Danio rerio stk3 Serine/threonine-protein kinase 3

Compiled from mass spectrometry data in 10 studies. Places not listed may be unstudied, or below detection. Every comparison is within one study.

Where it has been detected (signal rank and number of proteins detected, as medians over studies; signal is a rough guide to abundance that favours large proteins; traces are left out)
retina  #300 of 1300 (1 study)
brain  #430 of 710 (1 study)
embryo  #1700 of 5700 (2 studies, 1000 to 2400)
PAC2 cells  #1900 of 6400 (1 study)
sperm  #1900 of 4700 (1 study)
larva  #2300 of 6000 (1 study)
larval trunk  #2300 of 5700 (1 study)
liver  #2500 of 5200 (1 study)
ventricle  #2500 of 5000 (1 study)
atrium  #2700 of 5300 (1 study)